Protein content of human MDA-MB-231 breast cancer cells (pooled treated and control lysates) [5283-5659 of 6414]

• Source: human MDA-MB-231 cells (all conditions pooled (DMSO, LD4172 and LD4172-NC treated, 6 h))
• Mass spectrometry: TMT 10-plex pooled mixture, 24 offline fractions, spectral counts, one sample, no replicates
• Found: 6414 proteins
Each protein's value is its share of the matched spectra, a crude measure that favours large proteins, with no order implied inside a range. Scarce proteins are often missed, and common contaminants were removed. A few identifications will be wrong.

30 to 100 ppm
• ABCB6 (ATP-binding cassette sub-family B member 6)
• ABLIM3 (Actin-binding LIM protein 3)
• ACTN2 (Alpha-actinin-2)
• ADCY9 (Adenylate cyclase type 9)
• ADGRG6 (Adhesion G-protein coupled receptor G6)
• AFG1L (AFG1-like ATPase)
• AGPAT3 (1-acyl-sn-glycerol-3-phosphate acyltransferase gamma)
• AK3 (GTP:AMP phosphotransferase AK3, mitochondrial)
• AKAP10 (A-kinase anchor protein 10, mitochondrial)
• ALG6 (Dolichyl pyrophosphate Man9GlcNAc2 alpha-1,3-glucosyltransferase)
• ALKBH5 (RNA demethylase ALKBH5)
• ALS2 (Alsin)
• AMDHD2 (N-acetylglucosamine-6-phosphate deacetylase)
• AMOTL1 (Angiomotin-like protein 1)
• ANAPC10 (Anaphase-promoting complex subunit 10)
• ANAPC4 (Anaphase-promoting complex subunit 4)
• ANKRD26 (Ankyrin repeat domain-containing protein 26)
• AP1AR (AP-1 complex-associated regulatory protein)
• APPBP2 (Amyloid protein-binding protein 2)
• ARGLU1 (Arginine and glutamate-rich protein 1)
• ARHGEF3 (Rho guanine nucleotide exchange factor 3)
• ARID2 (AT-rich interactive domain-containing protein 2)
• ARMCX1 (Armadillo repeat-containing X-linked protein 1)
• ASH1L (Histone-lysine N-methyltransferase ASH1L)
• ATAT1 (Alpha-tubulin N-acetyltransferase 1)
• ATP6V0D1 (V-type proton ATPase subunit d 1)
• ATP8A1 (Phospholipid-transporting ATPase IA)
• BACE2 (Beta-secretase 2)
• BBS7 (BBSome complex member BBS7)
• BCAS3 (BCAS3 microtubule associated cell migration factor)
• BCKDK (Branched-chain alpha-ketoacid dehydrogenase kinase)
• BDP1 (Transcription factor TFIIIB component B'' homolog)
• BLZF1 (Golgin-45)
• BNIP3 (BCL2/adenovirus E1B 19 kDa protein-interacting protein 3)
• BORCS7 (BLOC-1-related complex subunit 7)
• BRCA2 (Breast cancer type 2 susceptibility protein)
• C11orf54 (Ester hydrolase C11orf54)
• C2orf69 (Mitochondrial protein C2orf69)
• C7orf25 (UPF0415 protein C7orf25)
• CAMK2D (Calcium/calmodulin-dependent protein kinase type II subunit delta)
• CASP2 (Caspase-2)
• CBFA2T2 (Protein CBFA2T2)
• CBR4 (3-oxoacyl-[acyl-carrier-protein] reductase)
• CBX1 (Chromobox protein homolog 1)
• CC2D2A (Coiled-coil and C2 domain-containing protein 2A)
• CCDC102A (Coiled-coil domain-containing protein 102A)
• CCDC134 (Coiled-coil domain-containing protein 134)
• CCDC59 (Thyroid transcription factor 1-associated protein 26)
• CCDC8 (Coiled-coil domain-containing protein 8)
• CCNH (Cyclin-H)
• CDC20 (Cell division cycle protein 20 homolog)
• CDC25A (M-phase inducer phosphatase 1)
• CDC42EP3 (Cdc42 effector protein 3)
• CDK7 (Cyclin-dependent kinase 7)
• CDS2 (Phosphatidate cytidylyltransferase 2)
• CELSR1 (Cadherin EGF LAG seven-pass G-type receptor 1)
• CENPS (Centromere protein S)
• CENPU (Centromere protein U)
• CEP104 (Centrosomal protein of 104 kDa)
• CEP128 (Centrosomal protein of 128 kDa)
• CEP76 (Centrosomal protein of 76 kDa)
• CEP89 (Centrosomal protein of 89 kDa)
• CHCHD4 (Mitochondrial intermembrane space import and assembly protein 40)
• CHID1 (Chitinase domain-containing protein 1)
• CHML (Rab proteins geranylgeranyltransferase component A 2)
• CIAO1 (Probable cytosolic iron-sulfur protein assembly protein CIAO1)
• CLDND1 (Claudin domain-containing protein 1)
• CLTCL1 (Clathrin heavy chain 2)
• CMC4 (Cx9C motif-containing protein 4)
• CNNM4 (Metal transporter CNNM4)
• CNST (Consortin)
• COA3 (Cytochrome c oxidase assembly factor 3 homolog, mitochondrial)
• COA7 (Cytochrome c oxidase assembly factor 7)
• COL13A1 (Collagen alpha-1(XIII) chain)
• COLGALT2 (Procollagen galactosyltransferase 2)
• CUEDC1 (CUE domain-containing protein 1)
• CWC15 (Spliceosome-associated protein CWC15 homolog)
• CXorf38 (Uncharacterized protein CXorf38)
• CYP2S1 (Cytochrome P450 2S1)
• CYP4V2 (Cytochrome P450 4V2)
• DCUN1D4 (DCN1-like protein 4)
• DDHD2 (Triacylglycerol hydrolase DDHD2)
• DENND1A (DENN domain-containing protein 1A)
• DERA (Deoxyribose-phosphate aldolase)
• DGKQ (Diacylglycerol kinase theta)
• DHRS1 (Dehydrogenase/reductase SDR family member 1)
• DHRS11 (Dehydrogenase/reductase SDR family member 11)
• DNAAF2 (Protein kintoun)
• DNAH3 (Dynein axonemal heavy chain 3)
• DNAJC6 (Auxilin)
• DPP8 (Dipeptidyl peptidase 8)
• DPYSL3 (Dihydropyrimidinase-related protein 3)
• DROSHA (Ribonuclease 3)
• DUSP23 (Dual specificity protein phosphatase 23)
• EAPP (E2F-associated phosphoprotein)
• EEIG2 (EEIG family member 2)
• EID2 (EP300-interacting inhibitor of differentiation 2)
• ELL2 (RNA polymerase II elongation factor ELL2)
• EPB41L4B (Band 4.1-like protein 4B)
• EPPK1 (Epiplakin)
• ERAL1 (GTPase Era, mitochondrial)
• ETFDH (Electron transfer flavoprotein-ubiquinone oxidoreductase, mitochondrial)
• EXOSC3 (Exosome complex component RRP40)
• FAAP100 (Fanconi anemia core complex-associated protein 100)
• FABP3 (Fatty acid-binding protein, heart)
• FAM107B (Protein FAM107B)
• FBLN7 (Fibulin-7)
• FBXO45 (F-box/SPRY domain-containing protein 1)
• FBXO9 (F-box only protein 9)
• FHIT (Bis(5'-adenosyl)-triphosphatase)
• FLAD1 (FAD synthase)
• FNIP1 (Folliculin-interacting protein 1)
• FNTA (Protein farnesyltransferase/geranylgeranyltransferase type-1 subunit alpha)
• FPGS (Folylpolyglutamate synthase, mitochondrial)
• FTL (Ferritin light chain)
• FZR1 (Fizzy-related protein homolog)
• GATD1 (Glutamine amidotransferase-like class 1 domain-containing protein 1)
• GCLC (Glutamate--cysteine ligase catalytic subunit)
• GDAP2 (Ganglioside-induced differentiation-associated protein 2)
• GGA2 (ADP-ribosylation factor-binding protein GGA2)
• GLTP (Glycolipid transfer protein)
• GRAMD2B (GRAM domain-containing protein 2B)
• GSE1 (Genetic suppressor element 1)
• GTF2H1 (General transcription factor IIH subunit 1)
• GTF3C2 (General transcription factor 3C polypeptide 2)
• GTPBP10 (GTP-binding protein 10)
• HLCS (Biotin--protein ligase)
• HSD17B8 ((3R)-3-hydroxyacyl-CoA dehydrogenase)
• HSPA13 (Heat shock 70 kDa protein 13)
• IFRD1 (Interferon-related developmental regulator 1)
• IFT140 (Intraflagellar transport protein 140 homolog)
• IFT88 (Intraflagellar transport protein 88 homolog)
• IMPACT (Protein IMPACT)
• IRAK1 (Interleukin-1 receptor-associated kinase 1)
• IRAK2 (Interleukin-1 receptor-associated kinase-like 2)
• ISCA1 (Iron-sulfur cluster assembly 1 homolog, mitochondrial)
• ISYNA1 (Inositol-3-phosphate synthase 1)
• KANK1 (KN motif and ankyrin repeat domain-containing protein 1)
• KANSL3 (KAT8 regulatory NSL complex subunit 3)
• KBTBD2 (Kelch repeat and BTB domain-containing protein 2)
• KCMF1 (E3 ubiquitin-protein ligase KCMF1)
• KDM1B (Lysine-specific histone demethylase 2)
• KDM2B (Lysine-specific demethylase 2B)
• KDM5B (Lysine-specific demethylase 5B)
• KDM6A (Lysine-specific demethylase 6A)
• KIAA0930 (Uncharacterized protein KIAA0930)
• KIF18B (Kinesin-like protein KIF18B)
• KIF24 (Kinesin-like protein KIF24)
• L1RE1 (LINE-1 retrotransposable element ORF1 protein)
• LDB1 (LIM domain-binding protein 1)
• LEO1 (RNA polymerase-associated protein LEO1)
• LIMK1 (LIM domain kinase 1)
• LPIN2 (Phosphatidate phosphatase LPIN2)
• LRP8 (Low-density lipoprotein receptor-related protein 8)
• LRRC57 (Leucine-rich repeat-containing protein 57)
• LY75 (Lymphocyte antigen 75)
• MACROD1 (ADP-ribose glycohydrolase MACROD1)
• MAML2 (Mastermind-like protein 2)
• MAN1A1 (Mannosyl-oligosaccharide 1,2-alpha-mannosidase IA)
• MAN2A2 (Alpha-mannosidase 2x)
• MAN2C1 (Alpha-mannosidase 2C1)
• MAP3K2 (Mitogen-activated protein kinase kinase kinase 2)
• MAPK12 (Mitogen-activated protein kinase 12)
• MAPK7 (Mitogen-activated protein kinase 7)
• MAPRE2 (Microtubule-associated protein RP/EB family member 2)
• MBIP (MAP3K12-binding inhibitory protein 1)
• MED13 (Mediator of RNA polymerase II transcription subunit 13)
• MED24 (Mediator of RNA polymerase II transcription subunit 24)
• MED29 (Mediator of RNA polymerase II transcription subunit 29)
• MEX3D (RNA-binding protein MEX3D)
• MGAT4B (Alpha-1,3-mannosyl-glycoprotein 4-beta-N-acetylglucosaminyltransferase B)
• MIGA1 (Mitoguardin 1)
• MINDY1 (Ubiquitin carboxyl-terminal hydrolase MINDY-1)
• MMS22L (Protein MMS22-like)
• MORC4 (MORC family CW-type zinc finger protein 4)
• MRM3 (rRNA methyltransferase 3, mitochondrial)
• MRPL41 (Large ribosomal subunit protein mL41)
• MRPL50 (Large ribosomal subunit protein mL50)
• MRPS7 (Small ribosomal subunit protein uS7m)
• MRTFB (Myocardin-related transcription factor B)
• MTG1 (Mitochondrial ribosome-associated GTPase 1)
• MTG2 (Mitochondrial ribosome-associated GTPase 2)
• MTHFSD (Methenyltetrahydrofolate synthase domain-containing protein)
• MX2 (Interferon-induced GTP-binding protein Mx2)
• MYBL1 (Myb-related protein A)
• MYH11 (Myosin-11)
• NACC2 (Nucleus accumbens-associated protein 2)
• NAPB (Beta-soluble NSF attachment protein)
• NDUFS6 (NADH dehydrogenase [ubiquinone] iron-sulfur protein 6, mitochondrial)
• NEMP1 (Nuclear envelope integral membrane protein 1)
• NFKBIE (NF-kappa-B inhibitor epsilon)
• NFYC (Nuclear transcription factor Y subunit gamma)
• NHSL1 (NHS-like protein 1)
• NIP7 (60S ribosome subunit biogenesis protein NIP7 homolog)
• NME3 (Nucleoside diphosphate kinase 3)
• NME7 (Nucleoside diphosphate kinase homolog 7)
• NOCT (Nocturnin)
• NQO2 (Ribosyldihydronicotinamide dehydrogenase [quinone])
• NSA2 (Ribosome biogenesis protein NSA2 homolog)
• NSMAF (Protein FAN)
• NSMCE3 (Non-structural maintenance of chromosomes element 3 homolog)
• OSBPL2 (Oxysterol-binding protein-related protein 2)
• OSCP1 (Protein OSCP1)
• OVCA2 (Esterase OVCA2)
• PALS2 (Protein PALS2)
• PANK1 (Pantothenate kinase 1)
• PAPOLG (Poly(A) polymerase gamma)
• PARD3B (Partitioning defective 3 homolog B)
• PCBD1 (Pterin-4-alpha-carbinolamine dehydratase)
• PCTP (Phosphatidylcholine transfer protein)
• PDCD2L (Programmed cell death protein 2-like)
• PDK1 ([Pyruvate dehydrogenase (acetyl-transferring)] kinase isozyme 1, mitochondrial)
• PDP2 ([Pyruvate dehydrogenase [acetyl-transferring]]-phosphatase 2, mitochondrial)
• PEAK1 (Inactive tyrosine-protein kinase PEAK1)
• PECR (Peroxisomal trans-2-enoyl-CoA reductase)
• PHAF1 (Phagosome assembly factor 1)
• PHF12 (PHD finger protein 12)
• PHGDH (D-3-phosphoglycerate dehydrogenase)
• PI4KB (Phosphatidylinositol 4-kinase beta)
• PIAS4 (E3 SUMO-protein ligase PIAS4)
• PIH1D1 (PIH1 domain-containing protein 1)
• PIMREG (Protein PIMREG)
• PIP4K2C (Phosphatidylinositol 5-phosphate 4-kinase type-2 gamma)
• PIP5K1C (Phosphatidylinositol 4-phosphate 5-kinase type-1 gamma)
• PLA2G15 (Lysosomal phospholipase A and acyltransferase)
• PLCD1 (1-phosphatidylinositol 4,5-bisphosphate phosphodiesterase delta-1)
• PLEKHG4 (Puratrophin-1)
• PLXNA2 (Plexin-A2)
• PNISR (Arginine/serine-rich protein PNISR)
• PNMA1 (Paraneoplastic antigen Ma1)
• POGLUT2 (Protein O-glucosyltransferase 2)
• POLE2 (DNA polymerase epsilon subunit 2)
• POMGNT1 (Protein O-linked-mannose beta-1,2-N-acetylglucosaminyltransferase 1)
• PPIL2 (RING-type E3 ubiquitin-protein ligase PPIL2)
• PPP1R3D (Protein phosphatase 1 regulatory subunit 3D)
• PPP1R9A (Neurabin-1)
• PPP2R2D (Serine/threonine-protein phosphatase 2A 55 kDa regulatory subunit B delta isoform)
• PPP2R5A (Serine/threonine-protein phosphatase 2A 56 kDa regulatory subunit alpha isoform)
• PRIM1 (DNA primase small subunit)
• PRKAR1B (cAMP-dependent protein kinase type I-beta regulatory subunit)
• PRKCE (Protein kinase C epsilon type)
• PRMT6 (Protein arginine N-methyltransferase 6)
• PROCR (Endothelial protein C receptor)
• PRORP (Mitochondrial ribonuclease P catalytic subunit)
• PTP4A1 (Protein tyrosine phosphatase type IVA 1)
• PTPN21 (Tyrosine-protein phosphatase non-receptor type 21)
• PWWP2A (PWWP domain-containing protein 2A)
• PXK (PX domain-containing protein kinase-like protein)
• R3HCC1L (Coiled-coil domain-containing protein R3HCC1L)
• R3HDM2 (R3H domain-containing protein 2)
• RAB8A (Ras-related protein Rab-8A)
• RAB9A (Ras-related protein Rab-9A)
• RABGGTB (Geranylgeranyl transferase type-2 subunit beta)
• RAD17 (Cell cycle checkpoint protein RAD17)
• RASSF8 (Ras association domain-containing protein 8)
• RDH11 (Retinol dehydrogenase 11)
• RETREG3 (Reticulophagy regulator 3)
• RFWD3 (E3 ubiquitin-protein ligase RFWD3)
• RGS10 (Regulator of G-protein signaling 10)
• RGS3 (Regulator of G-protein signaling 3)
• RHOT2 (Mitochondrial Rho GTPase 2)
• RIOK3 (Serine/threonine-protein kinase RIO3)
• RIPK2 (Receptor-interacting serine/threonine-protein kinase 2)
• RNASEH2B (Ribonuclease H2 subunit B)
• RNF14 (E3 ubiquitin-protein ligase RNF14)
• RNF149 (E3 ubiquitin-protein ligase RNF149)
• RPUSD4 (Pseudouridylate synthase RPUSD4, mitochondrial)
• RRP7BP/RRP7A (Putative ribosomal RNA-processing protein 7 homolog B)
• RSAD1 (Radical S-adenosyl methionine domain-containing protein 1, mitochondrial)
• RUSC1 (AP-4 complex accessory subunit RUSC1)
• SAC3D1 (SAC3 domain-containing protein 1)
• SASH1 (SAM and SH3 domain-containing protein 1)
• SCAPER (S phase cyclin A-associated protein in the endoplasmic reticulum)
• SCFD2 (Sec1 family domain-containing protein 2)
• SENP5 (Sentrin-specific protease 5)
• SERINC3 (Serine incorporator 3)
• SH3RF2 (E3 ubiquitin-protein ligase SH3RF2)
• SIK2 (Serine/threonine-protein kinase SIK2)
• SIRT2 (NAD-dependent protein deacetylase sirtuin-2)
• SIRT5 (NAD-dependent protein deacylase sirtuin-5, mitochondrial)
• SIRT7 (NAD-dependent protein deacetylase sirtuin-7)
• SLC1A4 (Neutral amino acid transporter A)
• SLC25A20 (Mitochondrial carnitine/acylcarnitine carrier protein)
• SLC25A25 (Mitochondrial adenyl nucleotide antiporter SLC25A25)
• SLC35B2 (Adenosine 3'-phospho 5'-phosphosulfate transporter 1)
• SLC35F6 (Solute carrier family 35 member F6)
• SLF2 (SMC5-SMC6 complex localization factor protein 2)
• SMAD1/SMAD5 (Mothers against decapentaplegic homolog 1)
• SMAD3 (Mothers against decapentaplegic homolog 3)
• SMAP2 (Stromal membrane-associated protein 2)
• SNF8 (Vacuolar-sorting protein SNF8)
• SNRNP48 (U11/U12 small nuclear ribonucleoprotein 48 kDa protein)
• SNTA1 (Alpha-1-syntrophin)
• SNX11 (Sorting nexin-11)
• SOCS2 (Suppressor of cytokine signaling 2)
• SORL1 (Sortilin-related receptor)
• SOX9 (Transcription factor SOX-9)
• SPG7 (Mitochondrial inner membrane m-AAA protease component paraplegin)
• SRC (Proto-oncogene tyrosine-protein kinase Src)
• SSNA1 (Microtubule nucleation factor SSNA1)
• STAM2 (Signal transducing adapter molecule 2)
• STK32C (Serine/threonine-protein kinase 32C)
• STRBP (Spermatid perinuclear RNA-binding protein)
• STRIP2 (Striatin-interacting protein 2)
• STX12 (Syntaxin-12)
• SYDE2 (Rho GTPase-activating protein SYDE2)
• SYF2 (Pre-mRNA-splicing factor SYF2)
• TASOR2 (Protein TASOR 2)
• TBC1D7 (TBC1 domain family member 7)
• TCP11L1 (T-complex protein 11-like protein 1)
• TDRKH (Tudor and KH domain-containing protein)
• TFB1M (Dimethyladenosine transferase 1, mitochondrial)
• TFPT (TCF3 fusion partner)
• TGS1 (Trimethylguanosine synthase)
• THAP12 (52 kDa repressor of the inhibitor of the protein kinase)
• TIMM23 (Mitochondrial import inner membrane translocase subunit Tim23)
• TIMM8B (Mitochondrial import inner membrane translocase subunit Tim8 B)
• TIMM9 (Mitochondrial import inner membrane translocase subunit Tim9)
• TIMP2 (Metalloproteinase inhibitor 2)
• TLE1 (Transducin-like enhancer protein 1)
• TLK1 (Serine/threonine-protein kinase tousled-like 1)
• TMCC1 (Transmembrane and coiled-coil domains protein 1)
• TMCO3 (Transmembrane and coiled-coil domain-containing protein 3)
• TMED8 (Protein TMED8)
• TMEM11 (Transmembrane protein 11, mitochondrial)
• TMEM131L (Transmembrane protein 131-like)
• TMEM192 (Transmembrane protein 192)
• TMEM59 (Transmembrane protein 59)
• TMEM87A (Transmembrane protein 87A)
• TMEM94 (Transmembrane protein 94)
• TNFAIP3 (Tumor necrosis factor alpha-induced protein 3)
• TNIK (TRAF2 and NCK-interacting protein kinase)
• TNK1 (Non-receptor tyrosine-protein kinase TNK1)
• TRAPPC13 (Trafficking protein particle complex subunit 13)
• TRIM34 (E3 ubiquitin-protein ligase TRIM34)
• TRIM37 (E3 ubiquitin-protein ligase TRIM37)
• TRIM62 (E3 ubiquitin-protein ligase TRIM62)
• TRIT1 (tRNA dimethylallyltransferase)
• TRMT13 (tRNA:m(4)X modification enzyme TRM13 homolog)
• TSPAN15 (Tetraspanin-15)
• TSPAN6 (Tetraspanin-6)
• TSPYL1 (Testis-specific Y-encoded-like protein 1)
• TSTD2 (Thiosulfate sulfurtransferase/rhodanese-like domain-containing protein 2)
• TTC3 (E3 ubiquitin-protein ligase TTC3)
• TTC7B (Tetratricopeptide repeat protein 7B)
• TUBA4A (Tubulin alpha-4A chain)
• TUSC3 (Dolichyl-diphosphooligosaccharide--protein glycosyltransferase subunit TUSC3)
• TYW3 (tRNA wybutosine-synthesizing protein 3 homolog)
• TYW5 (tRNA wybutosine-synthesizing protein 5)
• UBAC2 (Ubiquitin-associated domain-containing protein 2)
• UBE2J1 (Ubiquitin-conjugating enzyme E2 J1)
• USP3 (Ubiquitin carboxyl-terminal hydrolase 3)
• USP37 (Ubiquitin carboxyl-terminal hydrolase 37)
• VASN (Vasorin)
• VMA12 (Vacuolar ATPase assembly protein VMA12)
• WDR18 (WD repeat-containing protein 18)
• WDR45 (WD repeat domain phosphoinositide-interacting protein 4)
• WDR82 (WD repeat-containing protein 82)
• WIPF2 (WAS/WASL-interacting protein family member 2)
• XXYLT1 (Xyloside xylosyltransferase 1)
• YTHDF1 (YTH domain-containing family protein 1)
• ZC3HAV1L (Zinc finger CCCH-type antiviral protein 1-like)
• ZCCHC3 (Zinc finger CCHC domain-containing protein 3)
• ZDHHC17 (Palmitoyltransferase ZDHHC17)
• ZDHHC20 (Palmitoyltransferase ZDHHC20)
• ZFAND1 (AN1-type zinc finger protein 1)
• ZFHX4 (Zinc finger homeobox protein 4)
• ZKSCAN1 (Zinc finger protein with KRAB and SCAN domains 1)
• ZMAT2 (Zinc finger matrin-type protein 2)
• ZMYM3 (Zinc finger MYM-type protein 3)
• ZNF24 (Zinc finger protein 24)
• ZNF277 (Zinc finger protein 277)
• ZNF541 (Zinc finger protein 541)
• ZNF579 (Zinc finger protein 579)
• ZNF609 (Zinc finger protein 609)
• ZSWIM9 (Uncharacterized protein ZSWIM9)
• ZWILCH (Protein zwilch homolog)